# Saccharomyces cerevisiae PTC6 – [Pyruvate dehydrogenase [acetyl-transferring]]-phosphatase 2, mitochondrial

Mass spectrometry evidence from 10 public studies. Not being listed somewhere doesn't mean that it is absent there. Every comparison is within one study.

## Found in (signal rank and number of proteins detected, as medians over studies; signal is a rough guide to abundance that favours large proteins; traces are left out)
- cultured cells; no. 2600 of 4100 (6 studies, 1300 to 2800)

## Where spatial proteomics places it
- mitochondrion; yeast cells

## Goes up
- clarified lysate of Saccharomyces cerevisiae BY4742 cells from log-phase culture; desiccated and rehydrated soluble fraction vs total lysate: 2x (n=3)

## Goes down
- Saccharomyces cerevisiae cells; 2 h recovery vs YPE growth, wild type: 1.5x (n=3)
- mitochondria isolated from Saccharomyces cerevisiae YPH499 cells; 37 °C vs 23 °C in wild type: 2.4x (n=4)